Ubiquitin carboxyl-terminal hydrolase (USP14), Canis lupus [A0A5F4C8J6]

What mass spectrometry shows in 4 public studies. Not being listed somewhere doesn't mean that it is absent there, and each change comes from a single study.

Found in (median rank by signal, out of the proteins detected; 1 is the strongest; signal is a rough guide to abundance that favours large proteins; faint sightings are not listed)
• endothelial colony-forming cells	rank 330 of 7200 (1 study)
• mammary tumor	rank 1300 of 2000 (1 study)

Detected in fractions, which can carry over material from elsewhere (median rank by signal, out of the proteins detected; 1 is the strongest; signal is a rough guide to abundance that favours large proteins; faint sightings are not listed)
• jejunum, mucus	rank 940 of 3500 (1 study)
• proximal colon, mucus	rank 950 of 3200 (1 study)
• duodenum, mucus	rank 1000 of 3300 (1 study)

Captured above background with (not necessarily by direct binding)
• Pals1-APEX2-EGFP with H2O2 (0 min) vs no-peroxide control — streptavidin pull-downs of APEX2 proximity-labelled proteins from MDCK-II cells — 10-fold (n=3)